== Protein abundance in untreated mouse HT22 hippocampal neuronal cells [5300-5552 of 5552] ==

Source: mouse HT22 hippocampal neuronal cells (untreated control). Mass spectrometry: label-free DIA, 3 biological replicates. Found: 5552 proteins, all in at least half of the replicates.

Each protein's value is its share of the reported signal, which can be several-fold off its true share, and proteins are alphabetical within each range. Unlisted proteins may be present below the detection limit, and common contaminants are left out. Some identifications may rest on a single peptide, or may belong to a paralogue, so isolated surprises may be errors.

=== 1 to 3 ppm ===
Accs – 1-aminocyclopropane-1-carboxylate synthase-like protein 1 [A2AIG8]
Acd – Adrenocortical dysplasia protein [Q5EE38]
Actr8 – Actin-related protein 8 [Q8R2S9]
Adcy6 – Adenylate cyclase type 6 [Q01341]
Adgra2 – Adhesion G protein-coupled receptor A2 [Q91ZV8]
Aebp2 – Zinc finger protein AEBP2 [Q9Z248]
Ago3 – Protein argonaute-3 [Q8CJF9]
Ahdc1 – Transcription factor Gibbin [Q6PAL7]
Akap13 – A-kinase anchor protein 13 [E9Q394]
Amigo2 – Amphoterin-induced protein 2 [Q80ZD9]
Ankle1 – Ankyrin repeat and LEM domain-containing protein 1 [A8VU90]
Ankrd40 – Ankyrin repeat domain-containing protein 40 [Q5SUE8]
Ankrd49 – Ankyrin repeat domain-containing protein 49 [Q8VE42]
Ap5z1 – AP-5 complex subunit zeta-1 [Q3U829]
Apbb2 – Amyloid beta precursor protein binding family B member 2 [Q9DBR4]
Appbp2 – Amyloid protein-binding protein 2 [Q9DAX9]
Arhgap28 – Rho GTPase-activating protein 28 [Q8BN58]
Arid4a – AT-rich interactive domain-containing protein 4A [F8VPQ2]
Armt1 – Damage-control phosphatase ARMT1 [A6H630]
Ate1 – Arginyl-tRNA--protein transferase 1 [Q9Z2A5]
Atf2 – Cyclic AMP-dependent transcription factor ATF-2 [P16951]
Atf7ip – Activating transcription factor 7-interacting protein 1 [Q7TT18]
B3galnt2 – UDP-GalNAc:beta-1,3-N-acetylgalactosaminyltransferase 2 [Q8BG28]
Bcar3 – Breast cancer anti-estrogen resistance protein 3 homolog [Q9QZK2]
Bin3 – Bridging integrator 3 [Q9JI08]
Birc2 – Baculoviral IAP repeat-containing protein 2 [Q62210]
Blzf1 – Golgin-45 [Q8R2X8]
Bnc2 – Zinc finger protein basonuclin-2 [Q8BMQ3]
Brwd1 – Bromodomain and WD repeat-containing protein 1 [Q921C3]
Bsdc1 – BSD domain-containing protein 1 [Q80Y55]
C2cd2l – Phospholipid transfer protein C2CD2L [Q80X80]
Ca3 – Carbonic anhydrase 3 [P16015]
Cactin – Splicing factor Cactin [Q9CS00]
Casp2 – Caspase-2 [P29594]
Cby1 – Protein chibby homolog 1 [Q9D1C2]
Ccdc92 – Coiled-coil domain-containing protein 92 [Q8VDN4]
Ccm2 – Cerebral cavernous malformations protein 2 homolog [Q8K2Y9]
Ccpg1 – Cell cycle progression protein 1 [Q640L3]
Cdan1 – Codanin-1 [Q8CC12]
Cdca7l – Cell division cycle-associated 7-like protein [Q922M5]
Cdk16 – Cyclin-dependent kinase 16 [Q04735]
Cep97 – Centrosomal protein of 97 kDa [Q9CZ62]
Ces2c – Acylcarnitine hydrolase [Q91WG0]
Cfap410 – Cilia- and flagella-associated protein 410 [Q8C6G1]
Cgnl1 – Cingulin-like protein 1 [Q6AW69]
Chpf – Chondroitin sulfate synthase 2 [Q6IQX7]
Cmtm4 – CKLF-like MARVEL transmembrane domain-containing protein 4 [Q8CJ61]
Cnksr3 – Connector enhancer of kinase suppressor of ras 3 [Q8BMA3]
Cnpy3 – Protein canopy homolog 3 [Q9DAU1]
Cntln – Centlein [A2AM05]
Csf1 – Macrophage colony-stimulating factor 1 [P07141]
Csnk1g3 – Casein kinase I isoform gamma-3 [Q8C4X2]
Ctdsp1 – Carboxy-terminal domain RNA polymerase II polypeptide A small phosphatase 1 [P58466]
Cuedc1 – CUE domain-containing protein 1 [Q8R3V6]
Cyb5r4 – Cytochrome b5 reductase 4 [Q3TDX8]
Dcaf5 – DDB1- and CUL4-associated factor 5 [Q80T85]
Dclk2 – Serine/threonine-protein kinase DCLK2 [Q6PGN3]
Dcp2 – m7GpppN-mRNA hydrolase [Q9CYC6]
Dpp8 – Dipeptidyl peptidase 8 [Q80YA7]
Edrf1 – Erythroid differentiation-related factor 1 [Q6GQV7]
Efcab14 – EF-hand calcium-binding domain-containing protein 14 [Q8BGQ6]
Eipr1 – EARP and GARP complex-interacting protein 1 [Q8K0G5]
Elp5 – Elongator complex protein 5 [Q99L85]
Fam168b – Myelin-associated neurite-outgrowth inhibitor [Q80XQ8]
Fam171a2 – Protein FAM171A2 [A2A699]
Fbn1 – Fibrillin-1 [Q61554]
Fbxo11 – F-box only protein 11 [Q7TPD1]
Fgfr1 – Fibroblast growth factor receptor 1 [P16092]
Fyttd1 – UAP56-interacting factor [Q91Z49]
Gdap2 – Ganglioside-induced differentiation-associated protein 2 [Q9DBL2]
Gemin2 – Gem-associated protein 2 [Q9CQQ4]
Gimap4 – GTPase IMAP family member 4 [Q99JY3]
Golph3l – Golgi phosphoprotein 3-like [Q8R088]
H2ac20 – Histone H2A type 2-C [Q64523]
Habp4 – Intracellular hyaluronan-binding protein 4 [Q9JKS5]
Herc6 – E3 ISG15--protein ligase Herc6 [F2Z461]
Hlcs – Biotin--protein ligase [Q920N2]
Hps6 – BLOC-2 complex member HPS6 [Q8BLY7]
Icmt – Protein-S-isoprenylcysteine O-methyltransferase [Q9EQK7]
Ifi203 – Interferon-activable protein 203 [O35368]
Ift20 – Intraflagellar transport protein 20 homolog [Q61025]
Ift46 – Intraflagellar transport protein 46 homolog [Q9DB07]
Ift80 – Intraflagellar transport protein 80 homolog [Q8K057]
Ift81 – Intraflagellar transport protein 81 homolog [O35594]
Il1rl2 – Interleukin-1 receptor-like 2 [Q9ERS7]
Isg20 – Interferon-stimulated gene 20 kDa protein [Q9JL16]
Kat14 – Cysteine-rich protein 2-binding protein [Q8CID0]
Kdm1b – Lysine-specific histone demethylase 1B [Q8CIG3]
Kif16b – Kinesin-like protein KIF16B [B1AVY7]
Klhl11 – Kelch-like protein 11 [Q8CE33]
Kptn – KICSTOR complex protein kaptin [Q8VCX6]
Kyat1 – Kynurenine--oxoglutarate transaminase 1 [Q8BTY1]
Lbh – Protein LBH [Q9CX60]
Lgr4 – Leucine-rich repeat-containing G-protein coupled receptor 4 [A2ARI4]
Limd2 – LIM domain-containing protein 2 [Q8BGB5]
Limk1 – LIM domain kinase 1 [P53668]
Loxl4 – Lysyl oxidase homolog 4 [Q924C6]
Lrif1 – Ligand-dependent nuclear receptor-interacting factor 1 [Q8CDD9]
Lrrc75a – Leucine-rich repeat-containing protein 75A [Q7TSF4]
Lrrcc1 – Leucine-rich repeat and coiled-coil domain-containing protein 1 [Q69ZB0]
Lzts2 – Leucine zipper putative tumor suppressor 2 [Q91YU6]
Map2k6 – Dual specificity mitogen-activated protein kinase kinase 6 [P70236]
Mapk8ip3 – C-Jun-amino-terminal kinase-interacting protein 3 [Q9ESN9]
Marchf6 – E3 ubiquitin-protein ligase MARCHF6 [Q6ZQ89]
Mcrs1 – Microspherule protein 1 [Q99L90]
Med31 – Mediator of RNA polymerase II transcription subunit 31 [Q9CXU1]
Men1 – Menin [O88559]
Mepce – 7SK snRNA methylphosphate capping enzyme [Q8K3A9]
Mex3d – RNA-binding protein MEX3D [Q3UE17]
Mical3 – [F-actin]-monooxygenase MICAL3 [Q8CJ19]
Mid1ip1 – Mid1-interacting protein 1 [Q9CQ20]
Mknk1 – MAP kinase-interacting serine/threonine-protein kinase 1 [O08605]
Mtcp1 – Protein p13 MTCP-1 [Q60945]
Mtrf1l – Peptide chain release factor 1-like, mitochondrial [Q8BJU9]
Myo7a – Unconventional myosin-VIIa [P97479]
Nde1 – Nuclear distribution protein nudE homolog 1 [Q9CZA6]
Nectin1 – Nectin-1 [Q9JKF6]
Nek4 – Serine/threonine-protein kinase Nek4 [Q9Z1J2]
Nepro – Nucleolus and neural progenitor protein [Q8R2U2]
Nfrkb – Nuclear factor related to kappa-B-binding protein [Q6PIJ4]
Nfx1 – Transcriptional repressor NF-X1 [B1AY10]
Nhp2 – H/ACA ribonucleoprotein complex subunit 2 [Q9CRB2]
Nme4 – Nucleoside diphosphate kinase, mitochondrial [Q9WV84]
Nsrp1 – Nuclear speckle splicing regulatory protein 1 [Q5NCR9]
Ntaq1 – Protein N-terminal glutamine amidohydrolase [Q80WB5]
Ntmt1 – N-terminal Xaa-Pro-Lys N-methyltransferase 1 [Q8R2U4]
Nudt7 – Peroxisomal coenzyme A diphosphatase NUDT7 [Q99P30]
Numbl – Numb-like protein [O08919]
Orai1 – Calcium release-activated calcium channel protein 1 [Q8BWG9]
Orc2 – Origin recognition complex subunit 2 [Q60862]
Pan3 – PAN2-PAN3 deadenylation complex subunit Pan3 [Q640Q5]
Parp16 – Protein mono-ADP-ribosyltransferase PARP16 [Q7TMM8]
Pde4a – 3',5'-cyclic-AMP phosphodiesterase 4A [O89084]
Pex26 – Peroxisome assembly protein 26 [Q8BGI5]
Phc1 – Polyhomeotic-like protein 1 [Q64028]
Phf1 – PHD finger protein 1 [Q9Z1B8]
Pias4 – E3 SUMO-protein ligase PIAS4 [Q9JM05]
Pigx – GPI alpha-1,4-mannosyltransferase I, stabilizing subunit [Q99LV7]
Pja2 – E3 ubiquitin-protein ligase Praja-2 [Q80U04]
Plaat3 – Phospholipase A and acyltransferase 3 [Q8R3U1]
Plekhm1 – Pleckstrin homology domain-containing family M member 1 [Q7TSI1]
Pms2 – Mismatch repair endonuclease PMS2 [P54279]
Pnma5 – Paraneoplastic antigen-like protein 5 [Q5DTT8]
Pole2 – DNA polymerase epsilon subunit 2 [O54956]
Polr3b – DNA-directed RNA polymerase III subunit RPC2 [P59470]
Pop4 – Ribonuclease P protein subunit p29 [Q9CR08]
Pou2f1 – POU domain, class 2, transcription factor 1 [P25425]
Ppp1r37 – Protein phosphatase 1 regulatory subunit 37 [Q8BKR5]
Psmd10 – 26S proteasome non-ATPase regulatory subunit 10 [Q9Z2X2]
Q3UUX7 – Uncharacterized protein C4orf46 homolog
Q80X32 – UPF0461 protein C5orf24 homolog
Q9QXA1
Rab11fip2 – Rab11 family-interacting protein 2 [G3XA57]
Rabgap1l – Rab GTPase-activating protein 1-like [A6H6A9]
Rabggta – Geranylgeranyl transferase type-2 subunit alpha [Q9JHK4]
Rad51d – DNA repair protein RAD51 homolog 4 [O55230]
Ralgapb – Ral GTPase-activating protein subunit beta [Q8BQZ4]
Rbbp6 – E3 ubiquitin-protein ligase RBBP6 [P97868]
Rnf168 – E3 ubiquitin-protein ligase RNF168 [Q80XJ2]
Rpain – RPA-interacting protein [Q9CWY9]
Rpf1 – Ribosome production factor 1 [Q7TND5]
Rsbn1 – Lysine-specific demethylase 9 [Q80T69]
Sav1 – Protein salvador homolog 1 [Q8VEB2]
Sde2 – Splicing regulator SDE2 [Q8K1J5]
Septin6 – Septin-6 [Q9R1T4]
Serpinb8 – Serpin B8 [O08800]
Sesn1 – Sestrin-1 [P58006]
Setdb1 – Histone-lysine N-methyltransferase SETDB1 [O88974]
Sh3pxd2a – SH3 and PX domain-containing protein 2A [O89032]
Shprh – E3 ubiquitin-protein ligase SHPRH [Q7TPQ3]
Six5 – Homeobox protein SIX5 [P70178]
Ska3 – SKA complex subunit 3 [Q8C263]
Snip1 – Smad nuclear-interacting protein 1 [Q8BIZ6]
Sp100 – Nuclear autoantigen Sp-100 [O35892]
Sphk2 – Sphingosine kinase 2 [Q9JIA7]
Spryd7 – SPRY domain-containing protein 7 [Q3TFQ1]
Ss18l2 – SS18-like protein 2 [Q9D174]
Stx17 – Syntaxin-17 [Q9D0I4]
Szrd1 – SUZ RNA-binding domain-containing [Q6NXN1]
Tacc2 – Transforming acidic coiled-coil-containing protein 2 [Q9JJG0]
Taf13 – Transcription initiation factor TFIID subunit 13 [P61216]
Taf5l – TAF5-like RNA polymerase II p300/CBP-associated factor-associated factor 65 kDa subunit 5L [Q91WQ5]
Tbc1d20 – TBC1 domain family member 20 [Q9D9I4]
Tcf7l1 – Transcription factor 7-like 1 [Q9Z1J1]
Tgfbr2 – TGF-beta receptor type-2 [Q62312]
Tgs1 – Trimethylguanosine synthase [Q923W1]
Tlk1 – Serine/threonine-protein kinase tousled-like 1 [Q8C0V0]
Tm7sf3 – Transmembrane 7 superfamily member 3 [Q9CRG1]
Tmem209 – Transmembrane protein 209 [Q8BRG8]
Tmem63b – Mechanosensitive cation channel TMEM63B [Q3TWI9]
Tmem87a – Transmembrane protein 87A [Q8BXN9]
Tnks – Poly [ADP-ribose] polymerase tankyrase-1 [Q6PFX9]
Tnrc6b – Trinucleotide repeat-containing gene 6B protein [Q8BKI2]
Tp53bp2 – Apoptosis-stimulating of p53 protein 2 [Q8CG79]
Tpk1 – Thiamine pyrophosphokinase 1 [Q9R0M5]
Trex1 – Three-prime repair exonuclease 1 [Q91XB0]
Ttc17 – Tetratricopeptide repeat protein 17 [E9PVB5]
Ttc7b – Tetratricopeptide repeat protein 7B [E9Q6P5]
Tyw1 – S-adenosyl-L-methionine-dependent tRNA 4-demethylwyosine synthase TYW1 [Q8BJM7]
Tyw3 – tRNA wybutosine-synthesizing protein 3 homolog [Q8BSA9]
Ubap1 – Ubiquitin-associated protein 1 [Q8BH48]
Ufsp1 – Ufm1-specific protease 1 [Q9CZP0]
Uhrf2 – E3 ubiquitin-protein ligase UHRF2 [Q7TMI3]
Uros – Uroporphyrinogen-III synthase [P51163]
Usp28 – Ubiquitin carboxyl-terminal hydrolase 28 [Q5I043]
Utp25 – U3 small nucleolar RNA-associated protein 25 homolog [Q8BTT6]
Uvrag – UV radiation resistance-associated protein [Q8K245]
Vamp3 – Vesicle-associated membrane protein 3 [P63024]
Vrk3 – Serine/threonine-protein kinase VRK3 [Q8K3G5]
Wdr89 – WD repeat-containing protein 89 [Q9D0R9]
Wdtc1 – WD and tetratricopeptide repeats protein 1 [Q80ZK9]
Wif1 – Wnt inhibitory factor 1 [Q9WUA1]
Wrap53 – Telomerase Cajal body protein 1 [Q8VC51]
Wwc2 – Protein WWC2 [Q6NXJ0]
Yju2 – Splicing factor YJU2 [Q9D6J3]
Yrdc – Threonylcarbamoyl-AMP synthase [Q3U5F4]
Zfand1 – AN1-type zinc finger protein 1 [Q8BFR6]
Zfp91 – E3 ubiquitin-protein ligase ZFP91 [Q62511]
Zgpat – Zinc finger CCCH-type with G patch domain-containing protein [Q8VDM1]
Zmym3 – Zinc finger MYM-type protein 3 [Q9JLM4]
Znf106 – Zinc finger protein 106 [O88466]
Znf143 – Zinc finger protein 143 [O70230]
Znf318 – Zinc finger protein 318 [Q99PP2]
Znf346 – Zinc finger protein 346 [Q9R0B7]
Znf532 – Zinc finger protein 532 [Q6NXK2]
Znf574 – Zinc finger protein 574 [Q8BY46]
Znf703 – Zinc finger protein 703 [P0CL69]

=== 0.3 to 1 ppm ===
Batf2 – Basic leucine zipper transcriptional factor ATF-like 2 [Q8R1H8]
Cacna1a – Voltage-dependent P/Q-type calcium channel subunit alpha-1A [P97445]
Dnal1 – Dynein axonemal light chain 1 [Q05A62]
Dop1a – Protein DOP1A [Q8BL99]
Eif4enif1 – Eukaryotic translation initiation factor 4E transporter [Q9EST3]
Fam53c – Protein FAM53C [Q8BXQ8]
Fbxo5 – F-box only protein 5 [Q7TSG3]
Gpatch1 – G patch domain-containing protein 1 [Q9DBM1]
Kansl3 – KAT8 regulatory NSL complex subunit 3 [A2RSY1]
Kmt2d – Histone-lysine N-methyltransferase 2D [Q6PDK2]
Map2k5 – Dual specificity mitogen-activated protein kinase kinase 5 [Q9WVS7]
Mef2d – Myocyte-specific enhancer factor 2D [Q63943]
Micall1 – MICAL-like protein 1 [Q8BGT6]
Pex2 – Peroxisome biogenesis factor 2 [P55098]
Proser1 – Proline and serine-rich protein 1 [Q5PRE5]
Rad51ap1 – RAD51-associated protein 1 [Q8C551]
Rbm24 – RNA-binding protein 24 [D3Z4I3]
Rcor2 – REST corepressor 2 [Q8C796]
Rnaseh2b – Ribonuclease H2 subunit B [Q80ZV0]
Sash1 – SAM and SH3 domain-containing protein 1 [P59808]
Sp2 – Transcription factor Sp2 [Q9D2H6]
Supt20h – Transcription factor SPT20 homolog [Q7TT00]
Ttc8 – Tetratricopeptide repeat protein 8 [Q8VD72]
Znf609 – Zinc finger protein 609 [Q8BZ47]
Znf800 – Zinc finger protein 800 [Q0VEE6]

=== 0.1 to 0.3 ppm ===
Alms1 – Centrosome-associated protein ALMS1 [Q8K4E0]